ABCG3, ABC transporter G family member 3 in Arabidopsis thaliana [Q9ZUU9]

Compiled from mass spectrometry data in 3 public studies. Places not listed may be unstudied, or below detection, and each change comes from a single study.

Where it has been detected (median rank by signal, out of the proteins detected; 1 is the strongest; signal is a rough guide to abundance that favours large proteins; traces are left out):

  seedling: no. 3800 of 5800 (1 study)

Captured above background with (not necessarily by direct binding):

  affinity purifications from Arabidopsis thaliana seedlings; PAG1 pull-down vs untagged Col-0 control, both with ATP: quantified only in PAG1 +ATP (n=3)

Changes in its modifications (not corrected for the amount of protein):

  S80 phosphorylation (Q9ZUU9): Arabidopsis thaliana suspension cell cultures; phosphate vs phosphate-starved: 9.6-fold lower (n=4)
  S88 and/or S90 and/or S93 phosphorylation (Q9ZUU9): Arabidopsis thaliana suspension cell cultures; phosphite vs phosphate-starved: 3.5-fold lower (n=3)